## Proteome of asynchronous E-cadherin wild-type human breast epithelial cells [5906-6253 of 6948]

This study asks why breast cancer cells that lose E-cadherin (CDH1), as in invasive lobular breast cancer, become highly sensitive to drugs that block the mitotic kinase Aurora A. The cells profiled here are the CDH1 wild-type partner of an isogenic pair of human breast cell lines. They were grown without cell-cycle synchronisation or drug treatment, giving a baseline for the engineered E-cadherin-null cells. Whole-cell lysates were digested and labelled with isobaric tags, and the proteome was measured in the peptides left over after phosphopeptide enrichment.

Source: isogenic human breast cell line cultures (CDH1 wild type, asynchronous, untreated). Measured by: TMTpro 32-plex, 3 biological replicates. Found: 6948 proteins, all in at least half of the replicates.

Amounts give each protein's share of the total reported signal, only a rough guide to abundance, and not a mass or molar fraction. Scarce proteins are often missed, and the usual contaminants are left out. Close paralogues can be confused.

MCUB (Calcium uniporter regulatory subunit MCUb, mitochondrial): 21 ppm; GTPBP2 (GTP-binding protein 2): 21 ppm; BLZF1 (Golgin-45): 21 ppm; ACYP2 (Acylphosphatase-2): 20 ppm; SNAP47 (Synaptosomal-associated protein 47): 20 ppm; S100A8 (Protein S100-A8): 20 ppm; PHC2 (Polyhomeotic-like protein 2): 20 ppm; SERINC3 (Serine incorporator 3): 20 ppm; FAM83D (Protein FAM83D): 20 ppm; CREG1 (Protein CREG1): 20 ppm; GNAI1 (Guanine nucleotide-binding protein G(i) subunit alpha-1): 20 ppm; GEN1 (Flap endonuclease GEN homolog 1): 20 ppm; PLBD2 (Putative phospholipase B-like 2): 20 ppm; MAGT1 (Dolichyl-diphosphooligosaccharide--protein glycosyltransferase subunit MAGT1): 20 ppm; UQCC4 (Ubiquinol-cytochrome c reductase complex assembly factor 4): 20 ppm; ASB1 (Ankyrin repeat and SOCS box protein 1): 20 ppm; CDAN1 (Codanin-1): 20 ppm.
PPTC7 (Protein phosphatase PTC7 homolog): 20 ppm; PRKRIP1 (PRKR-interacting protein 1): 20 ppm; PRKD1 (Serine/threonine-protein kinase D1): 20 ppm; ALDH3B1 (Aldehyde dehydrogenase family 3 member B1): 20 ppm; TTC14 (Tetratricopeptide repeat protein 14): 20 ppm; DDX60 (Probable ATP-dependent RNA helicase DDX60): 20 ppm; TNS2 (Tensin-2): 20 ppm; ZCCHC2 (Zinc finger CCHC domain-containing protein 2): 20 ppm; MAP3K1 (Mitogen-activated protein kinase kinase kinase 1): 20 ppm; UBN1 (Ubinuclein-1): 20 ppm; USE1 (Vesicle transport protein USE1): 20 ppm; TFEB (Transcription factor EB): 20 ppm; PHC3 (Polyhomeotic-like protein 3): 20 ppm; RGS20 (Regulator of G-protein signaling 20): 20 ppm; KAT8 (Histone acetyltransferase KAT8): 20 ppm; EMC10 (ER membrane protein complex subunit 10): 20 ppm; SH3GLB2 (Endophilin-B2): 20 ppm.
UBE2V2 (Ubiquitin-conjugating enzyme E2 variant 2): 20 ppm; YDJC (Carbohydrate deacetylase): 20 ppm; CNTROB (Centrobin): 20 ppm; MICAL1 ([F-actin]-monooxygenase MICAL1): 20 ppm; ELAC1 (Zinc phosphodiesterase ELAC protein 1): 20 ppm; ANKRD16 (Ankyrin repeat domain-containing protein 16): 20 ppm; AGPAT4 (1-acyl-sn-glycerol-3-phosphate acyltransferase delta): 20 ppm; WDR54 (WD repeat-containing protein 54): 20 ppm; HELQ (Helicase POLQ-like): 20 ppm; CC2D2A (Coiled-coil and C2 domain-containing protein 2A): 20 ppm; SIAE (Sialate O-acetylesterase): 20 ppm; C16orf87 (UPF0547 protein C16orf87): 20 ppm; CHCHD1 (Small ribosomal subunit protein mS37): 20 ppm; MTMR10 (Myotubularin-related protein 10): 20 ppm; H3-3A (Histone H3.3): 20 ppm; SLC25A40 (Mitochondrial glutathione transporter SLC25A40): 20 ppm; GEMIN7 (Gem-associated protein 7): 20 ppm.
SSR3 (Translocon-associated protein subunit gamma): 19 ppm; PNKD (Probable thioesterase PNKD): 19 ppm; DPY19L1 (Protein C-mannosyl-transferase DPY19L1): 19 ppm; POLI (DNA polymerase iota): 19 ppm; MAPDA (N6-Methyl-AMP deaminase): 19 ppm; PFKFB3 (6-phosphofructo-2-kinase/fructose-2,6-bisphosphatase 3): 19 ppm; TMEM70 (Transmembrane protein 70, mitochondrial): 19 ppm; PRKAA2 (5'-AMP-activated protein kinase catalytic subunit alpha-2): 19 ppm; RND3 (Rho-related GTP-binding protein RhoE): 19 ppm; BEND3 (BEN domain-containing protein 3): 19 ppm; RIPK4 (Receptor-interacting serine/threonine-protein kinase 4): 19 ppm; NTMT1 (N-terminal Xaa-Pro-Lys N-methyltransferase 1): 19 ppm; ZDHHC17 (Palmitoyltransferase ZDHHC17): 19 ppm; SLC35E1 (Solute carrier family 35 member E1): 19 ppm; SCFD2 (Sec1 family domain-containing protein 2): 19 ppm; MARVELD3 (MARVEL domain-containing protein 3): 19 ppm; CLN3 (Battenin): 19 ppm.
FIGNL1 (Fidgetin-like protein 1): 19 ppm; BICD1 (Protein bicaudal D homolog 1): 19 ppm; AP3S2 (AP-3 complex subunit sigma-2): 19 ppm; TRPT1 (tRNA 2'-phosphotransferase 1): 19 ppm; ATG13 (Autophagy-related protein 13): 19 ppm; FIBP (Acidic fibroblast growth factor intracellular-binding protein): 19 ppm; ZNF280D (Zinc finger protein 280D): 19 ppm; NOL12 (Nucleolar protein 12): 19 ppm; NIPA1 (Magnesium transporter NIPA1): 19 ppm; LENG1 (Leukocyte receptor cluster member 1): 19 ppm; SCO1 (Protein SCO1 homolog, mitochondrial): 19 ppm; FBXO45 (F-box/SPRY domain-containing protein 1): 19 ppm; RASSF7 (Ras association domain-containing protein 7): 19 ppm; C2orf74 (Uncharacterized protein C2orf74): 19 ppm; DNMT3A (DNA (cytosine-5)-methyltransferase 3A): 19 ppm; MIER3 (Mesoderm induction early response protein 3): 19 ppm; CRIP2 (Cysteine-rich protein 2): 19 ppm.
PLD3 (5'-3' exonuclease PLD3): 19 ppm; ARHGAP22 (Rho GTPase-activating protein 22): 19 ppm; EXT2 (Exostosin-2): 19 ppm; ERGIC3 (Endoplasmic reticulum-Golgi intermediate compartment protein 3): 19 ppm; FBXW11 (F-box/WD repeat-containing protein 11): 19 ppm; RNF10 (E3 ubiquitin-protein ligase RNF10): 19 ppm; CRY1 (Cryptochrome-1): 19 ppm; PDK3 ([Pyruvate dehydrogenase (acetyl-transferring)] kinase isozyme 3, mitochondrial): 19 ppm; PPP2R2D (Serine/threonine-protein phosphatase 2A 55 kDa regulatory subunit B delta isoform): 19 ppm; PGS1 (CDP-diacylglycerol--glycerol-3-phosphate 3-phosphatidyltransferase, mitochondrial): 19 ppm; PSRC1 (Proline/serine-rich coiled-coil protein 1): 19 ppm; CEP152 (Centrosomal protein of 152 kDa): 19 ppm; NOL7 (U3 small nucleolar RNA-associated protein NOL7): 18 ppm; WDR45 (WD repeat domain phosphoinositide-interacting protein 4): 18 ppm; ERO1B (ERO1-like protein beta): 18 ppm; FBXO21 (F-box only protein 21): 18 ppm; UBAC1 (Ubiquitin-associated domain-containing protein 1): 18 ppm.
ZNF512 (Zinc finger protein 512): 18 ppm; PIAS4 (E3 SUMO-protein ligase PIAS4): 18 ppm; SLAIN2 (SLAIN motif-containing protein 2): 18 ppm; ZNF407 (Zinc finger protein 407): 18 ppm; PDE5A (cGMP-specific 3',5'-cyclic phosphodiesterase): 18 ppm; ZKSCAN8 (Zinc finger protein with KRAB and SCAN domains 8): 18 ppm; NET1 (Neuroepithelial cell-transforming gene 1 protein): 18 ppm; RAB7B (Ras-related protein Rab-7b): 18 ppm; DCAF10 (DDB1- and CUL4-associated factor 10): 18 ppm; MAPK13 (Mitogen-activated protein kinase 13): 18 ppm; MYH14 (Myosin-14): 18 ppm; MANBA (Beta-mannosidase): 18 ppm; GDA (Guanine deaminase): 18 ppm; MLLT10 (Protein AF-10): 18 ppm; SLC25A36 (Solute carrier family 25 member 36): 18 ppm; AXIN1 (Axin-1): 18 ppm; FXN (Frataxin, mitochondrial): 18 ppm.
GSTO2 (Glutathione S-transferase omega-2): 18 ppm; BPGM (Bisphosphoglycerate mutase): 18 ppm; DAAM1 (Disheveled-associated activator of morphogenesis 1): 18 ppm; SLX4 (Structure-specific endonuclease subunit SLX4): 18 ppm; CDKN1A (Cyclin-dependent kinase inhibitor 1): 18 ppm; HSP90AB2P (Putative heat shock protein HSP 90-beta 2): 18 ppm; KAT5 (Histone acetyltransferase KAT5): 18 ppm; NSMCE1 (Non-structural maintenance of chromosomes element 1 homolog): 18 ppm; MTUS1 (Microtubule-associated tumor suppressor 1): 18 ppm; SP140L (Nuclear body protein SP140-like protein): 18 ppm; SERPINA3 (Alpha-1-antichymotrypsin): 18 ppm; MAPK8 (Mitogen-activated protein kinase 8): 18 ppm; ANTXR1 (Anthrax toxin receptor 1): 18 ppm; RAB6B (Ras-related protein Rab-6B): 18 ppm; SLC12A8 (Solute carrier family 12 member 8): 18 ppm; HDAC6 (Protein deacetylase HDAC6): 18 ppm; DUSP11 (RNA/RNP complex-1-interacting phosphatase): 18 ppm.
FCHSD1 (F-BAR and double SH3 domains protein 1): 18 ppm; WDR35 (WD repeat-containing protein 35): 18 ppm; BDP1 (Transcription factor TFIIIB component B'' homolog): 18 ppm; WRAP73 (WD repeat-containing protein WRAP73): 18 ppm; SH3BGRL3 (SH3 domain-binding glutamic acid-rich-like protein 3): 18 ppm; XYLB (Xylulose kinase): 18 ppm; SURF2 (Surfeit locus protein 2): 18 ppm; ASH1L (Histone-lysine N-methyltransferase ASH1L): 18 ppm; USP43 (Ubiquitin carboxyl-terminal hydrolase 43): 18 ppm; RPL22L1 (Ribosomal protein eL22-like): 18 ppm; SLC1A4 (Neutral amino acid transporter A): 18 ppm; OTUD5 (OTU domain-containing protein 5): 18 ppm; KRIT1 (Krev interaction trapped protein 1): 18 ppm; SCD5 (Stearoyl-CoA desaturase 5): 18 ppm; ABHD16A (Phosphatidylserine lipase ABHD16A): 18 ppm; RBFOX2 (RNA binding protein fox-1 homolog 2): 18 ppm; SLC25A10 (Mitochondrial dicarboxylate carrier): 17 ppm.
PHF21A (PHD finger protein 21A): 17 ppm; CDK2AP1 (Cyclin-dependent kinase 2-associated protein 1): 17 ppm; RPL36A (Large ribosomal subunit protein eL42): 17 ppm; RAB43 (Ras-related protein Rab-43): 17 ppm; DDAH2 (Putative hydrolase DDAH2): 17 ppm; SOX13 (Transcription factor SOX-13): 17 ppm; CCND3 (G1/S-specific cyclin-D3): 17 ppm; ARL15 (ADP-ribosylation factor-like protein 15): 17 ppm; GID4 (Glucose-induced degradation protein 4 homolog): 17 ppm; RGS19 (Regulator of G-protein signaling 19): 17 ppm; GNG10 (Guanine nucleotide-binding protein G(I)/G(S)/G(O) subunit gamma-10): 17 ppm; PEF1 (Peflin): 17 ppm; TLE5 (TLE family member 5): 17 ppm; TNIK (TRAF2 and NCK-interacting protein kinase): 17 ppm; SZRD1 (SUZ RNA-binding domain-containing): 17 ppm; CHRAC1 (Chromatin accessibility complex protein 1): 17 ppm; UBE2D3 (Ubiquitin-conjugating enzyme E2 D3): 17 ppm.
TBC1D22B (TBC1 domain family member 22B): 17 ppm; NIPA2 (Magnesium transporter NIPA2): 17 ppm; VPS54 (Vacuolar protein sorting-associated protein 54): 17 ppm; ARHGAP39 (Rho GTPase-activating protein 39): 17 ppm; RWDD2B (RWD domain-containing protein 2B): 17 ppm; SYBU (Syntabulin): 17 ppm; GGNBP2 (Gametogenetin-binding protein 2): 17 ppm; MND1 (Meiotic nuclear division protein 1 homolog): 17 ppm; RNF31 (E3 ubiquitin-protein ligase RNF31): 17 ppm; CERS6 (Ceramide synthase 6): 17 ppm; ZKSCAN4 (Zinc finger protein with KRAB and SCAN domains 4): 17 ppm; MED27 (Mediator of RNA polymerase II transcription subunit 27): 17 ppm; CHEK1 (Serine/threonine-protein kinase Chk1): 17 ppm; SLC25A44 (Solute carrier family 25 member 44): 17 ppm; ASXL2 (Putative Polycomb group protein ASXL2): 17 ppm; SNX16 (Sorting nexin-16): 17 ppm; TTC39B (Tetratricopeptide repeat protein 39B): 17 ppm.
CWC15 (Spliceosome-associated protein CWC15 homolog): 17 ppm; TBCK (TBC domain-containing protein kinase-like protein): 17 ppm; ZNF710 (Zinc finger protein 710): 17 ppm; ETAA1 (Ewing's tumor-associated antigen 1): 17 ppm; SMARCA1 (SWI/SNF-related matrix-associated actin-dependent regulator of chromatin subfamily A member 1): 17 ppm; GHDC (GH3 domain-containing protein): 17 ppm; EVI2B (Protein EVI2B): 17 ppm; TEDC1 (Tubulin epsilon and delta complex protein 1): 17 ppm; TMEM41A (Transmembrane protein 41A): 17 ppm; NAT1 (Arylamine N-acetyltransferase 1): 17 ppm; NME3 (Nucleoside diphosphate kinase 3): 17 ppm; PDE8A (High affinity cAMP-specific and IBMX-insensitive 3',5'-cyclic phosphodiesterase 8A): 17 ppm; SIRT6 (NAD-dependent protein deacylase sirtuin-6): 17 ppm; C1GALT1 (Glycoprotein-N-acetylgalactosamine 3-beta-galactosyltransferase 1): 17 ppm; GPN3 (GPN-loop GTPase 3): 17 ppm; FRS2 (Fibroblast growth factor receptor substrate 2): 16 ppm; RPS6KA5 (Ribosomal protein S6 kinase alpha-5): 16 ppm.
SGO1 (Shugoshin 1): 16 ppm; MIB2 (E3 ubiquitin-protein ligase MIB2): 16 ppm; SLC35B3 (Adenosine 3'-phospho 5'-phosphosulfate transporter 2): 16 ppm; PTPMT1 (Phosphatidylglycerophosphatase and protein-tyrosine phosphatase 1): 16 ppm; CYB561A3 (Lysosomal membrane ascorbate-dependent ferrireductase CYB561A3): 16 ppm; ABHD14B (Putative protein-lysine deacylase ABHD14B): 16 ppm; SPOUT1 (28S rRNA (uridine-N(3))-methyltransferase): 16 ppm; STARD3NL (STARD3 N-terminal-like protein): 16 ppm; MRPS26 (Small ribosomal subunit protein mS26): 16 ppm; NFKBIB (NF-kappa-B inhibitor beta): 16 ppm; NAGLU (Alpha-N-acetylglucosaminidase): 16 ppm; HEMK2 (Methyltransferase HEMK2): 16 ppm; CTSL (Procathepsin L): 16 ppm; MLPH (Melanophilin): 16 ppm; OSGEPL1 (tRNA N6-adenosine threonylcarbamoyltransferase, mitochondrial): 16 ppm; ZNF428 (Zinc finger protein 428): 16 ppm; ZNF277 (Zinc finger protein 277): 16 ppm.
FAAH (Fatty-acid amide hydrolase 1): 16 ppm; RBPMS (RNA-binding protein with multiple splicing): 16 ppm; SPATA18 (Mitochondria-eating protein): 16 ppm; HSPA6 (Heat shock 70 kDa protein 6): 16 ppm; MAGI1 (Membrane-associated guanylate kinase, WW and PDZ domain-containing protein 1): 16 ppm; PAAF1 (Proteasomal ATPase-associated factor 1): 16 ppm; MVB12B (Multivesicular body subunit 12B): 16 ppm; CETN3 (Centrin-3): 16 ppm; ASCC1 (Activating signal cointegrator 1 complex subunit 1): 16 ppm; SLC31A1 (High affinity copper uptake protein 1): 16 ppm; SFXN4 (Sideroflexin-4): 16 ppm; CDKN2C (Cyclin-dependent kinase 4 inhibitor C): 16 ppm; ENOX2 (Ecto-NOX disulfide-thiol exchanger 2): 16 ppm; WLS (Protein wntless homolog): 16 ppm; NEU3 (Sialidase-3): 16 ppm; UBE2E2 (Ubiquitin-conjugating enzyme E2 E2): 16 ppm; MRPL10 (Large ribosomal subunit protein uL10m): 16 ppm.
FNTB (Protein farnesyltransferase subunit beta): 16 ppm; POGLUT2 (Protein O-glucosyltransferase 2): 16 ppm; SLC9A7 (Sodium/hydrogen exchanger 7): 16 ppm; PARS2 (Probable proline--tRNA ligase, mitochondrial): 16 ppm; EXOSC5 (Exosome complex component RRP46): 16 ppm; CYBC1 (Cytochrome b-245 chaperone 1): 16 ppm; HOMER1 (Homer protein homolog 1): 16 ppm; KAT14 (Cysteine-rich protein 2-binding protein): 16 ppm; STK32C (Serine/threonine-protein kinase 32C): 16 ppm; CEP112 (Centrosomal protein of 112 kDa): 16 ppm; GOSR1 (Golgi SNAP receptor complex member 1): 16 ppm; SIK1B (Putative serine/threonine-protein kinase SIK1B): 16 ppm; UBL5 (Ubiquitin-like protein 5): 16 ppm; XPO6 (Exportin-6): 16 ppm; CCDC85C (Coiled-coil domain-containing protein 85C): 16 ppm; SAA2 (Serum amyloid A-2 protein): 16 ppm; HIVEP2 (Transcription factor HIVEP2): 16 ppm.
ZNF574 (Zinc finger protein 574): 16 ppm; NAP1L5 (Nucleosome assembly protein 1-like 5): 16 ppm; SH2D2A (SH2 domain-containing protein 2A): 16 ppm; STK35 (Serine/threonine-protein kinase 35): 16 ppm; SMAD3 (Mothers against decapentaplegic homolog 3): 16 ppm; FOXC2 (Forkhead box protein C2): 16 ppm; NSL1 (Kinetochore-associated protein NSL1 homolog): 16 ppm; C2CD3 (C2 domain-containing protein 3): 16 ppm; TCTN2 (Tectonic-2): 15 ppm; PLGRKT (Plasminogen receptor (KT)): 15 ppm; PAN3 (PAN2-PAN3 deadenylation complex subunit PAN3): 15 ppm; TOPORS (E3 ubiquitin-protein ligase Topors): 15 ppm; KAZN (Kazrin): 15 ppm; JPH1 (Junctophilin-1): 15 ppm; TUSC3 (Dolichyl-diphosphooligosaccharide--protein glycosyltransferase subunit TUSC3): 15 ppm; RAB24 (Ras-related protein Rab-24): 15 ppm; RBMX2 (RNA-binding motif protein, X-linked 2): 15 ppm.
ADCK1 (AarF domain-containing protein kinase 1): 15 ppm; SLC25A30 (Kidney mitochondrial carrier protein 1): 15 ppm; CAMK1 (Calcium/calmodulin-dependent protein kinase type 1): 15 ppm; ASB6 (Ankyrin repeat and SOCS box protein 6): 15 ppm; RNF145 (RING finger protein 145): 15 ppm; SNRK (SNF-related serine/threonine-protein kinase): 15 ppm; ZC3H12C (Probable ribonuclease ZC3H12C): 15 ppm; C8orf33 (UPF0488 protein C8orf33): 15 ppm; USP32 (Ubiquitin carboxyl-terminal hydrolase 32): 15 ppm; ITGB1BP1 (Integrin beta-1-binding protein 1): 15 ppm; THEMIS2 (Protein THEMIS2): 15 ppm; OAS1 (2'-5'-oligoadenylate synthase 1): 15 ppm; PHYH (Phytanoyl-CoA dioxygenase, peroxisomal): 15 ppm; FRA10AC1 (Protein FRA10AC1): 15 ppm; SDHAF2 (Succinate dehydrogenase assembly factor 2, mitochondrial): 15 ppm; FKBPL (FK506-binding protein-like): 15 ppm; BAP1 (Ubiquitin carboxyl-terminal hydrolase BAP1): 15 ppm.
YEATS4 (YEATS domain-containing protein 4): 15 ppm; PTGR2 (Prostaglandin reductase 2): 15 ppm; CLCN3 (H(+)/Cl(-) exchange transporter 3): 15 ppm; METTL8 (tRNA N(3)-cytidine methyltransferase METTL8, mitochondrial): 15 ppm; RNF126 (E3 ubiquitin-protein ligase RNF126): 15 ppm; SUFU (Suppressor of fused homolog): 15 ppm; BUD13 (BUD13 homolog): 15 ppm; ZDHHC7 (Palmitoyltransferase ZDHHC7): 15 ppm; DYRK1A (Dual specificity tyrosine-phosphorylation-regulated kinase 1A): 15 ppm; NDOR1 (NADPH-dependent diflavin oxidoreductase 1): 15 ppm; CDK14 (Cyclin-dependent kinase 14): 15 ppm; TERF1 (Telomeric repeat-binding factor 1): 15 ppm; NAB2 (NGFI-A-binding protein 2): 15 ppm; SUV39H1 (Histone-lysine N-methyltransferase SUV39H1): 15 ppm; SFT2D3 (Vesicle transport protein SFT2C): 15 ppm; TMEM126A (Transmembrane protein 126A): 15 ppm; NR1H2 (Oxysterols receptor LXR-beta): 15 ppm.
HABP4 (Intracellular hyaluronan-binding protein 4): 15 ppm; SSH1 (Protein phosphatase Slingshot homolog 1): 15 ppm; DSTYK (Dual serine/threonine and tyrosine protein kinase): 15 ppm; FBXO6 (F-box only protein 6): 15 ppm; DENND5A (DENN domain-containing protein 5A): 15 ppm; IMP4 (U3 small nucleolar ribonucleoprotein protein IMP4): 15 ppm; DNA2 (DNA replication ATP-dependent helicase/nuclease DNA2): 15 ppm; SETD6 (N-lysine methyltransferase SETD6): 15 ppm; PRKACB (cAMP-dependent protein kinase catalytic subunit beta): 15 ppm; ADCY3 (Adenylate cyclase type 3): 15 ppm; MYEF2 (Myelin expression factor 2): 15 ppm; PHKG2 (Phosphorylase b kinase gamma catalytic chain, liver/testis isoform): 15 ppm; TCEAL1 (Transcription elongation factor A protein-like 1): 15 ppm; PTDSS1 (Phosphatidylserine synthase 1): 15 ppm; SELENOS (Selenoprotein S): 15 ppm; MBD3 (Methyl-CpG-binding domain protein 3): 15 ppm; ALKBH3 (Alpha-ketoglutarate-dependent dioxygenase alkB homolog 3): 15 ppm.
MARCHF5 (E3 ubiquitin-protein ligase MARCHF5): 15 ppm; NDUFAF6 (NADH dehydrogenase (ubiquinone) complex I, assembly factor 6): 15 ppm; ALG3 (Dol-P-Man:Man(5)GlcNAc(2)-PP-Dol alpha-1,3-mannosyltransferase): 14 ppm; TAB2 (TGF-beta-activated kinase 1 and MAP3K7-binding protein 2): 14 ppm; CIB1 (Calcium and integrin-binding protein 1): 14 ppm; ARVCF (Splicing regulator ARVCF): 14 ppm; ARAF (Serine/threonine-protein kinase A-Raf): 14 ppm; DSE (Dermatan-sulfate epimerase): 14 ppm; ZNF629 (Zinc finger protein 629): 14 ppm; STRIP2 (Striatin-interacting protein 2): 14 ppm; CNOT6 (CCR4-NOT transcription complex subunit 6): 14 ppm; PJA2 (E3 ubiquitin-protein ligase Praja-2): 14 ppm; RAB33B (Ras-related protein Rab-33B): 14 ppm; SPINT2 (Kunitz-type protease inhibitor 2): 14 ppm; SNAPC4 (snRNA-activating protein complex subunit 4): 14 ppm; IMPA2 (Inositol monophosphatase 2): 14 ppm; HAUS2 (HAUS augmin-like complex subunit 2): 14 ppm.
ESCO1 (N-acetyltransferase ESCO1): 14 ppm; MOB2 (MOB kinase activator 2): 14 ppm; CCDC117 (Coiled-coil domain-containing protein 117): 14 ppm; NHERF2 (Na(+)/H(+) exchange regulatory cofactor NHE-RF2): 14 ppm; LMTK2 (Serine/threonine-protein kinase LMTK2): 14 ppm; NDUFA4 (Cytochrome c oxidase subunit NDUFA4): 14 ppm; DZIP3 (E3 ubiquitin-protein ligase DZIP3): 14 ppm; COA4 (Cytochrome c oxidase assembly factor 4 homolog, mitochondrial): 14 ppm.